# ppi-1 – Peptidyl-prolyl cis-trans isomerase-like 1 in Neurospora crassa

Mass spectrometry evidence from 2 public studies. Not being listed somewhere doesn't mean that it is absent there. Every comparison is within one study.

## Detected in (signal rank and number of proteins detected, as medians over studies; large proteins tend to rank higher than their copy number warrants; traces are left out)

  conidia; #1500 of 3600 (1 study)
  mycelium; #1800 of 3600 (1 study)
  cultured cells; #1700 of 2800 (1 study)